Sus scrofa serine/threonine-protein phosphatase 2B catalytic subunit alpha isoform isoform X4 (XP_020956132.1)

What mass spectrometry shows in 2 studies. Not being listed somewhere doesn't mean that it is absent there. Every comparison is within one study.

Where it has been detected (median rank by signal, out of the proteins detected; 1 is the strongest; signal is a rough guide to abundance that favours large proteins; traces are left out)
  triceps brachii muscle	no. 420 of 950 (1 study)
  skeletal muscle (thigh)	no. 580 of 1700 (1 study)
  skeletal muscle (upper arm)	no. 580 of 1600 (1 study)
  biceps femoris muscle	no. 440 of 910 (1 study)
  skeletal muscle	no. 790 of 1800 (2 studies, 660 to 920)